## 1-acylglycerol-3-phosphate O-acyltransferase 2 (AGPAT2) in Equus caballus [ENSECAP00000008883]

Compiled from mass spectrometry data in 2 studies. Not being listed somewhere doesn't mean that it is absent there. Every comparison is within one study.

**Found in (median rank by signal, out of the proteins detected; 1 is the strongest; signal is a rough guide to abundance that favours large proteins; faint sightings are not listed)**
* superficial digital flexor tendon | no. 1800 of 4600 (1 study)
* left atrium | no. 2100 of 4500 (1 study)
* left ventricle | no. 2300 of 4500 (1 study)
* right ventricle | no. 2400 of 4600 (1 study)
* right atrium | no. 2400 of 4800 (1 study)
* deep digital flexor tendon | no. 2400 of 3900 (1 study)
* common digital extensor tendon | no. 2600 of 3800 (1 study)